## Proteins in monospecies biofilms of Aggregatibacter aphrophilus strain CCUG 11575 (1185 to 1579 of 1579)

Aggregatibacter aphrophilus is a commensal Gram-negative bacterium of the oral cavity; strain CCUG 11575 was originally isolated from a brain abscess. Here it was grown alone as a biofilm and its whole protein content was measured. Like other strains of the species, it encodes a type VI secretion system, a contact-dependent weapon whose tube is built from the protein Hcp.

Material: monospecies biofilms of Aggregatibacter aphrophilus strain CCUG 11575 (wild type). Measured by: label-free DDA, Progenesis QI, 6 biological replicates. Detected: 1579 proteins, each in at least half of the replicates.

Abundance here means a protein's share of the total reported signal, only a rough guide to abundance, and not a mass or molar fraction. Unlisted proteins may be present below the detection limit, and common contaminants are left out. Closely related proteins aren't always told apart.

| Rank | Gene | Protein name | Abundance (ppm) |
| --- | --- | --- | --- |
| 1185 | DOL88_04995 | Spermidine/putrescine ABC transporter permease PotB | 15 |
| 1186 | DPV99_11560 | MBL fold metallo-hydrolase | 15 |
| 1187 | DOL88_01415 | Alpha/beta hydrolase | 15 |
| 1188 | DPV99_00520 | Acetolactate synthase | 15 |
| 1189 | DOL88_01670 | Glycosyltransferase | 15 |
| 1190 | DOL88_01240 | Lipoprotein-releasing ABC transporter permease subunit | 15 |
| 1191 | DOL88_01580 | Sulfite reductase flavoprotein subunit alpha | 15 |
| 1192 | rsmC | Ribosomal RNA small subunit methyltransferase C | 15 |
| 1193 | NCTC5908_02476 | Methyltransferase domain | 15 |
| 1194 | DPV99_00220 | HTH-type transcriptional regulator GntR | 15 |
| 1195 | dnaG | DNA primase | 15 |
| 1196 | DOL88_00850 | Hydrogenase maturation factor | 15 |
| 1197 | DOL88_00300 | ABC transporter ATP-binding protein | 15 |
| 1198 | DPV99_00255 | YdcF family protein | 15 |
| 1199 | DOL88_05130 | ATP-binding cassette domain-containing protein | 15 |
| 1200 | DOL88_06385 | ABC transporter permease | 15 |
| 1201 | DOL88_02935 | rRNA methyltransferase | 15 |
| 1202 | mobA | Molybdenum cofactor guanylyltransferase | 14 |
| 1203 | queF | NADPH-dependent 7-cyano-7-deazaguanine reductase | 14 |
| 1204 | ribF_1 | Bifunctional riboflavin kinase/FMN adenylyltransferase | 14 |
| 1205 | dmsB | Dimethylsulfoxide reductase subunit B | 14 |
| 1206 | tcyB | L-cystine transport system permease protein tcyB | 14 |
| 1207 | DOL88_07195 | DNA translocase FtsK | 14 |
| 1208 | lytM | Glycyl-glycine endopeptidase lytM | 14 |
| 1209 | DPV99_05810 | GNAT family N-acetyltransferase | 14 |
| 1210 | thiL | Thiamine-monophosphate kinase | 14 |
| 1211 | trkA | Trk system potassium uptake protein TrkA | 14 |
| 1212 | DOL88_08645 | Sigma-E factor regulatory protein RseB | 14 |
| 1213 | ruvB | Holliday junction ATP-dependent DNA helicase RuvB | 14 |
| 1214 | DOL88_02545 | Long-chain-fatty-acid--CoA ligase FadD | 14 |
| 1215 | NCTC5908_02715 | Uncharacterized protein | 14 |
| 1216 | DOL88_06190 | ROK family protein | 14 |
| 1217 | DOL88_11100 | Thiol:disulfide interchange protein DsbA/DsbL | 14 |
| 1218 | carB | Carbamoyl-phosphate synthase large chain | 14 |
| 1219 | bcp | Thioredoxin peroxidase | 14 |
| 1220 | DOL88_08040 | Uncharacterized protein | 14 |
| 1221 | NCTC5906_01717 | DUF4123 domain-containing protein | 14 |
| 1222 | NCTC5908_01285 | Uncharacterized protein | 14 |
| 1223 | ybbH_1 | Uncharacterized HTH-type transcriptional regulator ybbH | 14 |
| 1224 | DOL88_05690 | D-alanyl-D-alanine carboxypeptidase family protein | 14 |
| 1225 | DOL88_02675 | FadR family transcriptional regulator | 14 |
| 1226 | DOL88_00860 | Uncharacterized protein | 14 |
| 1227 | DOL88_03040 | ABC transporter permease | 13 |
| 1228 | tusA | Sulfur carrier protein TusA | 13 |
| 1229 | ppnK | NAD kinase | 13 |
| 1230 | ccmI | C-type cytochrome biogenesis protein CcmI | 13 |
| 1231 | era |  | 13 |
| 1232 | DOL88_02200 | TetR family transcriptional regulator | 13 |
| 1233 | ubiK | Ubiquinone biosynthesis accessory factor UbiK | 13 |
| 1234 | NCTC5908_01659 | t(6)A37 threonylcarbamoyladenosine biosynthesis protein TsaE | 13 |
| 1235 | DOL88_06290 | Hydrogenase 2 operon protein HybA | 13 |
| 1236 | DOL88_01330 | HTH-type transcriptional regulator MetR | 13 |
| 1237 | NCTC5908_01344 | Protein of uncharacterized function, DUF462 | 13 |
| 1238 | rnfG | Ion-translocating oxidoreductase complex subunit G | 13 |
| 1239 | rnc | Ribonuclease 3 | 13 |
| 1240 | DOL88_07780 | Uncharacterized protein | 13 |
| 1241 | malT | HTH-type transcriptional regulator MalT | 13 |
| 1242 | trmD | tRNA (guanine-N(1)-)-methyltransferase | 13 |
| 1243 | DPV99_09795 | FMN-binding protein MioC | 13 |
| 1244 | DOL88_00115 | Glycosyltransferase | 13 |
| 1245 | cmoB | tRNA U34 carboxymethyltransferase | 12 |
| 1246 | ompF | Porin OmpF | 12 |
| 1247 | mnmC | tRNA 5-methylaminomethyl-2-thiouridine biosynthesis bifunctional protein MnmC | 12 |
| 1248 | mutH | DNA mismatch repair protein MutH | 12 |
| 1249 | DPV99_10155 | DUF535 domain-containing protein | 12 |
| 1250 | mrdA | Peptidoglycan D,D-transpeptidase MrdA | 12 |
| 1251 | DOL88_05030 | SDR family NAD(P)-dependent oxidoreductase | 12 |
| 1252 | murF | UDP-N-acetylmuramoyl-tripeptide--D-alanyl-D-alanine ligase | 12 |
| 1253 | DOL88_03400 | Uncharacterized protein | 12 |
| 1254 | DOL88_09480 | Diadenosine tetraphosphatase | 12 |
| 1255 | folE | GTP cyclohydrolase 1 | 12 |
| 1256 | DOL88_05560 | Magnesium/cobalt transporter CorC | 12 |
| 1257 | moaC | Cyclic pyranopterin monophosphate synthase | 12 |
| 1258 | DOL88_07185 | Replication-associated recombination protein A | 12 |
| 1259 | murD | UDP-N-acetylmuramoylalanine--D-glutamate ligase | 12 |
| 1260 | dusA | tRNA-dihydrouridine(20/20a) synthase | 12 |
| 1261 | DOL88_01525 | Uncharacterized protein | 12 |
| 1262 | mobB | Molybdopterin-guanine dinucleotide biosynthesis protein B | 12 |
| 1263 | DOL88_03810 | HTH-type transcriptional regulator CysB | 12 |
| 1264 | DOL88_03955 | DUF2318 domain-containing protein | 12 |
| 1265 | purK | N5-carboxyaminoimidazole ribonucleotide synthase | 11 |
| 1266 | DOL88_08245 | Uncharacterized protein | 11 |
| 1267 | rsgA | Small ribosomal subunit biogenesis GTPase RsgA | 11 |
| 1268 | aroE | Shikimate dehydrogenase (NADP(+)) | 11 |
| 1269 | DOL88_08100 | Enterochelin ABC transporter substrate-binding protein | 11 |
| 1270 | ftsQ | Cell division protein FtsQ | 11 |
| 1271 | DOL88_04945 | LacI family DNA-binding transcriptional regulator | 11 |
| 1272 | DOL88_10825 | Glutathionylspermidine synthase preATP-grasp family protein | 11 |
| 1273 | rpmE2 | 50S ribosomal protein L31 type B | 11 |
| 1274 | NCTC5908_00338 | Probable intracellular septation protein A | 11 |
| 1275 | DOL88_09875 | Uncharacterized protein | 11 |
| 1276 | DOL88_02845 | 1-acyl-sn-glycerol-3-phosphate acyltransferase | 11 |
| 1277 | DOL88_08415 | ADP-heptose--LPS heptosyltransferase I | 11 |
| 1278 | rlmN | Dual-specificity RNA methyltransferase RlmN | 11 |
| 1279 | DOL88_07515 | HlyC/CorC family transporter | 11 |
| 1280 | macB | Macrolide export ATP-binding/permease protein MacB | 11 |
| 1281 | DOL88_07635 | MFS transporter | 10 |
| 1282 | rmuC_1 | DNA recombination protein rmuC | 10 |
| 1283 | cysQ | 3'(2'),5'-bisphosphate nucleotidase CysQ | 10 |
| 1284 | mutT | 8-oxo-dGTP diphosphatase | 10 |
| 1285 | DOL88_06225 | SDR family NAD(P)-dependent oxidoreductase | 10 |
| 1286 | holB | DNA polymerase III subunit delta' | 10 |
| 1287 | DOL88_03030 | DUF4872 domain-containing protein | 10 |
| 1288 | srfAA | Surfactin synthase subunit 1 | 10 |
| 1289 | DOL88_01230 | Uncharacterized protein | 10 |
| 1290 | lysU | Lysine--tRNA ligase | 10 |
| 1291 | hda | DnaA-homolog protein hda | 10 |
| 1292 | DPV99_00980 | Peptide ABC transporter substrate-binding protein | 9.9 |
| 1293 | DOL88_10715 | DNA-binding transcriptional repressor DeoR | 9.8 |
| 1294 | rimK | Probable alpha-L-glutamate ligase | 9.8 |
| 1295 | nudC | NAD-capped RNA hydrolase NudC | 9.7 |
| 1296 | thiF | Sulfur carrier protein ThiS adenylyltransferase | 9.7 |
| 1297 | DOL88_01155 | AI-2E family transporter | 9.6 |
| 1298 | mrcB | Penicillin-binding protein 1B | 9.4 |
| 1299 | gsp_3 | Bifunctional glutathionylspermidine synthetase/amidase | 9.4 |
| 1300 | DOL88_10245 | Heme lyase NrfEFG subunit NrfE | 9.2 |
| 1301 | DOL88_01250 | Lipoprotein-releasing system transmembrane subunit LolE | 9.2 |
| 1302 | yhbY | Ribosome assembly RNA-binding protein YhbY | 9.2 |
| 1303 | DOL88_08930 | ABC transporter permease | 9.1 |
| 1304 | prmB | 50S ribosomal protein L3 glutamine methyltransferase | 9 |
| 1305 | DOL88_11000 | Class II glutamine amidotransferase | 9 |
| 1306 | anmK | Anhydro-N-acetylmuramic acid kinase | 9 |
| 1307 | DOL88_04385 | DUF1007 family protein | 9 |
| 1308 | DOL88_09755 | Amidohydro-rel domain-containing protein | 8.9 |
| 1309 | purA | Adenylosuccinate synthetase | 8.9 |
| 1310 | carA | Carbamoyl-phosphate synthase small chain | 8.9 |
| 1311 | rnb | Exoribonuclease 2 | 8.8 |
| 1312 | DOL88_07860 | 5'-deoxynucleotidase DOL88_07860 | 8.7 |
| 1313 | thrB | Homoserine kinase | 8.7 |
| 1314 | DOL88_06135 | Cytochrome c-type protein | 8.6 |
| 1315 | DOL88_03625 | Acetolactate synthase | 8.6 |
| 1316 | leuB | 3-isopropylmalate dehydrogenase | 8.6 |
| 1317 | DOL88_10685 | Sel1 repeat family protein | 8.6 |
| 1318 | DOL88_10295 | Heme lyase CcmF/NrfE family subunit | 8.3 |
| 1319 | DOL88_02330 | DUF4123 domain-containing protein | 8.3 |
| 1320 | DOL88_00995 | Pseudouridine synthase | 8.3 |
| 1321 | DOL88_02395 | Uncharacterized protein | 8.3 |
| 1322 | NCTC5908_00952 | Protein of uncharacterized function (DUF2726) | 8.2 |
| 1323 | gsiA_3 | ATP-binding cassette domain-containing protein | 8.2 |
| 1324 | DPV99_01645 | Aminodeoxychorismate synthase component I | 8.1 |
| 1325 | rsmB | 16S rRNA m5C967 methyltransferase | 8.1 |
| 1326 | DPV99_04390 | Lipooligosaccharide biosynthesis protein lex-1 | 8.1 |
| 1327 | DOL88_06455 | PHP domain-containing protein | 8.1 |
| 1328 | iscX | Protein IscX | 8 |
| 1329 | smpB | SsrA-binding protein | 7.9 |
| 1330 | DOL88_02825 | 5-amino-6-(5-phospho-D-ribitylamino)uracil phosphatase YigB | 7.8 |
| 1331 | lpxB_1 | Lipid-A-disaccharide synthase | 7.7 |
| 1332 | DOL88_02170 | UPF0235 protein DOL88_02170 | 7.7 |
| 1333 | folP | Dihydropteroate synthase | 7.6 |
| 1334 | DPV99_08870 | Ribonuclease T | 7.6 |
| 1335 | recN | DNA repair protein RecN | 7.5 |
| 1336 | rnfC | Ion-translocating oxidoreductase complex subunit C | 7.4 |
| 1337 | DOL88_07415 | Zinc metalloprotease | 7.4 |
| 1338 | ftsB | Cell division protein FtsB | 7.4 |
| 1339 | DOL88_09415 | Aldo/keto reductase | 7.4 |
| 1340 | DOL88_08240 | Uncharacterized protein | 7.3 |
| 1341 | ubiB | Probable protein kinase UbiB | 7.3 |
| 1342 | ruvC | Crossover junction endodeoxyribonuclease RuvC | 7.2 |
| 1343 | NCTC5908_02374 | Superfamily II helicase | 7.2 |
| 1344 | DOL88_06260 | Uncharacterized protein | 7.2 |
| 1345 | dapE | Succinyl-diaminopimelate desuccinylase | 7.1 |
| 1346 | tsaB | t(6)A37 threonylcarbamoyladenosine biosynthesis protein TsaB | 7.1 |
| 1347 | ppc | Phosphoenolpyruvate carboxylase | 7.1 |
| 1348 | DOL88_03850 | TIGR01619 family protein | 7 |
| 1349 | DPV99_08185 | Response regulator | 7 |
| 1350 | DOL88_04235 | Anaerobic C4-dicarboxylate transporter DcuC | 7 |
| 1351 | ftsP | Cell division protein FtsP | 7 |
| 1352 | DOL88_06310 | Tautomerase family protein | 6.9 |
| 1353 | DOL88_03435 | Sel1 repeat family protein | 6.9 |
| 1354 | DOL88_07290 | ATP-sulfurylase large subunit | 6.8 |
| 1355 | DOL88_00420 | Lipopolysaccharide heptosyltransferase family protein | 6.8 |
| 1356 | hemG | Protoporphyrinogen IX dehydrogenase [quinone] | 6.7 |
| 1357 | ykoD | HMP/thiamine import ATP-binding protein YkoD | 6.7 |
| 1358 | NCTC5908_00764 | ATP pyrophosphate-lyase | 6.7 |
| 1359 | DPV99_06905 | Lipoprotein NlpI | 6.7 |
| 1360 | sixA | Phosphohistidine phosphatase sixA | 6.6 |
| 1361 | DPV99_00785 | Ribonucleoside-diphosphate reductase | 6.6 |
| 1362 | amiB | N-acetylmuramoyl-L-alanine amidase | 6.6 |
| 1363 | glpE | Thiosulfate sulfurtransferase GlpE | 6.5 |
| 1364 | ybgC | Acyl-CoA thioester hydrolase YbgC | 6.4 |
| 1365 | recD | RecBCD enzyme subunit RecD | 6.3 |
| 1366 | DOL88_03195 | Phosphotransferase | 6.3 |
| 1367 | DOL88_08425 | AraC family transcriptional regulator | 6.3 |
| 1368 | DOL88_03200 | ATP-binding cassette domain-containing protein | 6.2 |
| 1369 | DPV99_04370 | Lipopolysaccharide heptosyltransferase family protein | 6.2 |
| 1370 | fabF_1 | 3-oxoacyl-[acyl-carrier-protein] synthase 2 | 6.1 |
| 1371 | DOL88_02535 | Cytochrome-c peroxidase | 6.1 |
| 1372 | ychJ | UPF0225 protein NCTC5908_00995 | 6.1 |
| 1373 | DOL88_10770 | Acetyltransferase | 6.1 |
| 1374 | DPV99_10575 | Protein-tyrosine-phosphatase | 6 |
| 1375 | NCTC5908_00817 | Patatin-like phospholipase | 6 |
| 1376 | DPV99_00790 | Ribonucleoside-diphosphate reductase subunit alpha | 6 |
| 1377 | DOL88_05965 | Sulfatase domain-containing protein | 5.9 |
| 1378 | lgt | Phosphatidylglycerol--prolipoprotein diacylglyceryl transferase | 5.8 |
| 1379 | NCTC5906_01723 | Uncharacterized protein | 5.8 |
| 1380 | DOL88_03695 | Endopeptidase La | 5.8 |
| 1381 | DOL88_09670 | DeoR family transcriptional regulator | 5.7 |
| 1382 | msbB | Lipid A biosynthesis myristoyltransferase | 5.7 |
| 1383 | cyaY | Iron-sulfur cluster assembly protein CyaY | 5.7 |
| 1384 | DOL88_06450 | Peptidase S51 | 5.6 |
| 1385 | ccmA | Cytochrome c biogenesis ATP-binding export protein CcmA | 5.6 |
| 1386 | cytR | HTH-type transcriptional repressor CytR | 5.6 |
| 1387 | folC | Dihydrofolate synthase/folylpolyglutamate synthase | 5.6 |
| 1388 | NCTC5908_01283 | DUF4123 domain-containing protein | 5.6 |
| 1389 | DPV99_02990 | Galactose/methyl galactoside import ATP-binding protein MglA | 5.5 |
| 1390 | rppH | RNA pyrophosphohydrolase | 5.5 |
| 1391 | citG | Probable 2-(5''-triphosphoribosyl)-3'-dephosphocoenzyme-A synthase | 5.5 |
| 1392 | NCTC5908_01443 | DNA-binding transcriptional repressor FabR | 5.4 |
| 1393 | glnD | Bifunctional uridylyltransferase/uridylyl-removing enzyme | 5.3 |
| 1394 | lnt | Apolipoprotein N-acyltransferase | 5.2 |
| 1395 | rlmE | Ribosomal RNA large subunit methyltransferase E | 5.2 |
| 1396 | pyrD | Dihydroorotate dehydrogenase (quinone) | 5.2 |
| 1397 | priB | Primosomal replication protein N | 5.1 |
| 1398 | rsmD | Ribosomal RNA small subunit methyltransferase D | 5.1 |
| 1399 | purU | Formyltetrahydrofolate deformylase | 5.1 |
| 1400 | DPV99_07805 | DUF535 domain-containing protein | 5.1 |
| 1401 | coaD | Phosphopantetheine adenylyltransferase | 5.1 |
| 1402 | DOL88_08200 | Uncharacterized protein | 5 |
| 1403 | plsB | Glycerol-3-phosphate acyltransferase | 5 |
| 1404 | rlmM | Ribosomal RNA large subunit methyltransferase M | 5 |
| 1405 | metXA | Homoserine O-acetyltransferase | 5 |
| 1406 | xerD | Tyrosine recombinase XerD | 4.9 |
| 1407 | DOL88_08550 | DNA helicase | 4.8 |
| 1408 | rnt | Ribonuclease T | 4.8 |
| 1409 | NCTC5908_00762 | Uroporphyrinogen-III synthase | 4.8 |
| 1410 | DOL88_02585 | LysR family transcriptional regulator | 4.8 |
| 1411 | lamB | Maltoporin LamB | 4.7 |
| 1412 | dtd | D-aminoacyl-tRNA deacylase | 4.7 |
| 1413 | DOL88_06270 | Hydrogenase-2 assembly chaperone | 4.6 |
| 1414 | DOL88_02695 | AAA domain-containing protein | 4.6 |
| 1415 | DOL88_02410 | Tautomerase | 4.6 |
| 1416 | rimN | Threonylcarbamoyl-AMP synthase | 4.6 |
| 1417 | DOL88_06170 | MPT synthase subunit 2 | 4.6 |
| 1418 | recG | ATP-dependent DNA helicase RecG | 4.6 |
| 1419 | recB | RecBCD enzyme subunit RecB | 4.5 |
| 1420 | slyX | Protein SlyX homolog | 4.5 |
| 1421 | merR1_1 | MerR family transcriptional regulator | 4.4 |
| 1422 | yidA | Phosphatase YidA | 4.4 |
| 1423 | DOL88_02455 | XRE family transcriptional regulator | 4.4 |
| 1424 | dnaX | DNA polymerase III subunit gamma/tau | 4.3 |
| 1425 | NCTC5908_01132 | Uncharacterized protein | 4.3 |
| 1426 | purN | Phosphoribosylglycinamide formyltransferase | 4.3 |
| 1427 | DOL88_03215 | Glycosyl transferase family 28 | 4.2 |
| 1428 | DOL88_08650 | Anti-sigma-E factor RseA | 4.2 |
| 1429 | DOL88_07975 | DUF4336 domain-containing protein | 4.1 |
| 1430 | DPV99_08935 | Glycosyl transferase family 2 | 4.1 |
| 1431 | DPV99_09875 | NADH-dependent flavin oxidoreductase | 4.1 |
| 1432 | DOL88_05100 | 30S ribosomal protein S12 methylthiotransferase accessory protein YcaO | 4.1 |
| 1433 | trpF | Multifunctional fusion protein | 4.1 |
| 1434 | DOL88_05235 | Endonuclease/exonuclease/phosphatase family protein | 4.1 |
| 1435 | DOL88_04850 | ATP-grasp domain-containing protein | 4.1 |
| 1436 | DOL88_06650 | Recombinase | 4 |
| 1437 | DOL88_02690 | ATP-binding protein | 4 |
| 1438 | ispH | 4-hydroxy-3-methylbut-2-enyl diphosphate reductase | 4 |
| 1439 | mfd | Transcription-repair-coupling factor | 4 |
| 1440 | DOL88_09800 | UPF0301 protein DOL88_09800 | 4 |
| 1441 | rnd | Ribonuclease D | 3.9 |
| 1442 | DOL88_04520 | Uncharacterized protein | 3.9 |
| 1443 | nth | Endonuclease III | 3.9 |
| 1444 | spr | Endopeptidase | 3.9 |
| 1445 | DOL88_08700 | Pseudouridine synthase | 3.9 |
| 1446 | DOL88_08270 |  | 3.9 |
| 1447 | priA | Primosomal protein N' | 3.8 |
| 1448 | DOL88_00875 | Aminoglycoside adenylyltransferase | 3.8 |
| 1449 | DPV99_06305 | Amino acid ABC transporter permease | 3.8 |
| 1450 | lpxK | Tetraacyldisaccharide 4'-kinase | 3.8 |
| 1451 | rpoH | RNA polymerase sigma factor RpoH | 3.8 |
| 1452 | NCTC5908_02290 | Uncharacterized protein conserved in bacteria | 3.7 |
| 1453 | DOL88_04700 | Potassium transporter | 3.7 |
| 1454 | DOL88_03470 | Uncharacterized protein | 3.7 |
| 1455 | DOL88_08950 | Uncharacterized protein | 3.6 |
| 1456 | DOL88_04085 | MurR/RpiR family transcriptional regulator | 3.5 |
| 1457 | rlmD | 23S rRNA (uracil(1939)-C(5))-methyltransferase RlmD | 3.5 |
| 1458 | NCTC5908_00891 | Lipoprotein | 3.5 |
| 1459 | DOL88_08660 | FAD assembly factor SdhE | 3.5 |
| 1460 | gdhA | Glutamate dehydrogenase | 3.4 |
| 1461 | gsiA_1 | Glutathione import ATP-binding protein GsiA | 3.4 |
| 1462 | ubiF | FAD-dependent oxidoreductase | 3.4 |
| 1463 | DOL88_00510 | Uncharacterized protein | 3.4 |
| 1464 | uvrC | UvrABC system protein C | 3.4 |
| 1465 | DPV99_08225 | Class I SAM-dependent methyltransferase | 3.3 |
| 1466 | DPV99_11090 | ATP-binding cassette domain-containing protein | 3.3 |
| 1467 | DOL88_00280 | ABC transporter substrate-binding protein | 3.3 |
| 1468 | hflD | High frequency lysogenization protein HflD homolog | 3.3 |
| 1469 | rapA | RNA polymerase-associated protein RapA | 3.3 |
| 1470 | recJ | Single-stranded-DNA-specific exonuclease RecJ | 3.2 |
| 1471 | dam | Site-specific DNA-methyltransferase (adenine-specific) | 3.1 |
| 1472 | DOL88_08345 | Peptide ABC transporter substrate-binding protein | 3.1 |
| 1473 | mutM | Formamidopyrimidine-DNA glycosylase | 3.1 |
| 1474 | DOL88_08265 | Methyltransferase | 3.1 |
| 1475 | DOL88_07285 | ATP-sulfurylase small subunit | 3 |
| 1476 | rnpA | Ribonuclease P protein component | 2.9 |
| 1477 | cca | Multifunctional CCA protein | 2.9 |
| 1478 | DPV99_09665 | Sensor protein | 2.9 |
| 1479 | xseA | Exodeoxyribonuclease 7 large subunit | 2.8 |
| 1480 | yecM | Uncharacterized protein conserved in bacteria | 2.8 |
| 1481 | recR | Recombination protein RecR | 2.8 |
| 1482 | znuC | Zinc import ATP-binding protein ZnuC | 2.8 |
| 1483 | DOL88_01575 | YdbH family protein | 2.8 |
| 1484 | selD | Selenide, water dikinase | 2.7 |
| 1485 | NCTC5908_02376 | Uncharacterized protein | 2.7 |
| 1486 | DOL88_04010 | ATP-dependent RNA helicase HrpA | 2.7 |
| 1487 | qseC | Sensor protein QseC | 2.7 |
| 1488 | DOL88_09710 | UPF0761 membrane protein DOL88_09710 | 2.7 |
| 1489 | lon | Lon protease | 2.6 |
| 1490 | DOL88_10590 | WD40 repeat domain-containing protein | 2.6 |
| 1491 | trpD_2 | Anthranilate synthase component II | 2.6 |
| 1492 | DPV99_03000 | Aerobic respiration control sensor protein | 2.6 |
| 1493 | DOL88_02130 | 5-formyltetrahydrofolate cyclo-ligase | 2.5 |
| 1494 | DOL88_01565 | Nitroreductase family protein | 2.5 |
| 1495 | DOL88_10675 | Divergent polysaccharide deacetylase family protein | 2.5 |
| 1496 | DOL88_02965 | Alpha/beta fold hydrolase | 2.5 |
| 1497 | ruvA | Holliday junction ATP-dependent DNA helicase RuvA | 2.4 |
| 1498 | rep | ATP-dependent DNA helicase Rep | 2.4 |
| 1499 | nrfF | Formate-dependent nitrite reductase complex subunit | 2.4 |
| 1500 | leuD1 | 3-isopropylmalate dehydratase small subunit | 2.3 |
| 1501 | dltA | D-alanine--poly(Phosphoribitol) ligase subunit 1 | 2.3 |
| 1502 | ttcA | tRNA-cytidine(32) 2-sulfurtransferase | 2.3 |
| 1503 | DOL88_05160 | Inner membrane protein YccF | 2.3 |
| 1504 | yqcC | Domain of uncharacterized function, DUF446 | 2.3 |
| 1505 | DPV99_01070 | Exodeoxyribonuclease I | 2.2 |
| 1506 | NCTC5908_02474 | Uncharacterized conserved protein | 2.2 |
| 1507 | queD | 6-carboxy-5,6,7,8-tetrahydropterin synthase | 2.2 |
| 1508 | DOL88_01220 | DNA repair protein RadC | 2.2 |
| 1509 | DPV99_02785 | Type II toxin-antitoxin system HipA family toxin | 2.2 |
| 1510 | kamA | EF-P post-translational modification enzyme B | 2.1 |
| 1511 | DOL88_01465 | Heat shock protein 15 | 2.1 |
| 1512 | NCTC5906_01815 | Thioredoxin 2 | 2 |
| 1513 | hmuV | Hemin import ATP-binding protein HmuV | 2 |
| 1514 | NCTC5908_01915 | WD40 repeat domain-containing protein | 2 |
| 1515 | tilS | tRNA(Ile)-lysidine synthase | 2 |
| 1516 | murI | Glutamate racemase | 2 |
| 1517 | DOL88_02895 | Uncharacterized protein | 2 |
| 1518 | yccS | TIGR01666 family membrane protein | 2 |
| 1519 | moeB | Molybdopterin-synthase adenylyltransferase | 1.9 |
| 1520 | DOL88_03595 | Vancomycin high temperature exclusion protein | 1.9 |
| 1521 | fucA | L-fuculose phosphate aldolase | 1.9 |
| 1522 | DOL88_03610 | HTH OST-type domain-containing protein | 1.9 |
| 1523 | DOL88_06255 | Uncharacterized protein | 1.8 |
| 1524 | diaA | DnaA initiator-associating protein diaA | 1.8 |
| 1525 | DOL88_10335 | DeoR/GlpR transcriptional regulator | 1.7 |
| 1526 | DOL88_10660 | Glycoside hydrolase family 19 | 1.7 |
| 1527 | DOL88_02115 | UPF0149 protein DOL88_02115 | 1.7 |
| 1528 | DOL88_04770 | UDP-N-acetylglucosamine-peptide N-acetylglucosaminyltransferase | 1.7 |
| 1529 | DOL88_10725 | Patatin-like phospholipase family protein | 1.6 |
| 1530 | DOL88_10365 | Lactaldehyde reductase | 1.6 |
| 1531 | DOL88_03630 | Na+/H+ antiporter NhaC family protein | 1.5 |
| 1532 | DOL88_02680 | Gfo/Idh/MocA family oxidoreductase | 1.5 |
| 1533 | DOL88_09310 | tRNA pseudouridine(55) synthase | 1.5 |
| 1534 | DOL88_07090 | DUF21 domain-containing protein | 1.4 |
| 1535 | cas1 | CRISPR-associated endonuclease Cas1 | 1.4 |
| 1536 | dus_1 | tRNA-dihydrouridine synthase B | 1.4 |
| 1537 | DOL88_03500 | Maltodextrin-binding protein | 1.4 |
| 1538 | DOL88_10475 | WD40 repeat domain-containing protein | 1.3 |
| 1539 | DOL88_03055 | Uncharacterized protein | 1.3 |
| 1540 | rsmI | Ribosomal RNA small subunit methyltransferase I | 1.3 |
| 1541 | DOL88_01165 | Adhesin | 1.2 |
| 1542 | DOL88_11435 | Primosomal replication protein N | 1.2 |
| 1543 | mltF | Membrane-bound lytic murein transglycosylase F | 0.99 |
| 1544 | rplY | 50S ribosomal protein L25 | 0.92 |
| 1545 | DPV99_06880 | Type II/IV secretion system protein | 0.89 |
| 1546 | recO | DNA repair protein RecO | 0.88 |
| 1547 | hmrR | Copper export regulator | 0.88 |
| 1548 | malS | Alpha-amylase | 0.82 |
| 1549 | yccX | Acylphosphatase | 0.81 |
| 1550 | DOL88_01610 | Uncharacterized protein conserved in bacteria | 0.77 |
| 1551 | DPV99_01260 | DUF1287 domain-containing protein | 0.76 |
| 1552 | queC | 7-cyano-7-deazaguanine synthase | 0.75 |
| 1553 | DOL88_07160 | CRISPR-associated helicase/endonuclease Cas3 | 0.74 |
| 1554 | DOL88_01700 | Uncharacterized protein | 0.71 |
| 1555 | hemA | Glutamyl-tRNA reductase | 0.68 |
| 1556 | DOL88_09190 | Uncharacterized protein | 0.64 |
| 1557 | DOL88_09340 | YcgL domain-containing protein DOL88_09340 | 0.62 |
| 1558 | DOL88_06115 | DUF560 domain-containing protein | 0.62 |
| 1559 | DPV99_02525 | Uncharacterized protein | 0.61 |
| 1560 | DPV99_11310 | YadA_anchor domain-containing protein | 0.57 |
| 1561 | mrdB | Peptidoglycan glycosyltransferase MrdB | 0.52 |
| 1562 | lipB | Octanoyltransferase | 0.47 |
| 1563 | DPV99_03025 | DNA repair protein RecN | 0.45 |
| 1564 | DPV99_07490 | DUF484 domain-containing protein | 0.37 |
| 1565 | purK_1 | N5-carboxyaminoimidazole ribonucleotide synthase | 0.33 |
| 1566 | DPV99_02730 | Beta-N-acetylhexosaminidase | 0.33 |
| 1567 | DOL88_09370 | Chorismate synthase | 0.32 |
| 1568 | NCTC5906_01150 | Predicted acetyltransferase | 0.25 |
| 1569 | glfT2 | UDP-galactofuranosyl transferase GlfT2 | 0.23 |
| 1570 | DPV99_10315 | ADP compounds hydrolase NudE | 0.2 |
| 1571 | yadA_2 | Adhesin yadA | 0.19 |
| 1572 | DOL88_05345 | Uncharacterized protein | 0.18 |
| 1573 | ybhF_1 | Uncharacterized ABC transporter ATP-binding protein YbhF | 0.18 |
| 1574 | DOL88_07640 | 1-phosphatidylinositol phosphodiesterase | 0.17 |
| 1575 | rplT | 50S ribosomal protein L20 | 0.12 |
| 1576 | mglB_2 | D-galactose/ D-glucose-binding protein | 0.11 |
| 1577 | mlaA | Probable phospholipid-binding lipoprotein mlaA | 0.09 |
| 1578 | DPV99_07890 | Mechanosensitive channel MscK | 0.086 |
| 1579 | DOL88_08275 | NurA domain-containing protein | 0.028 |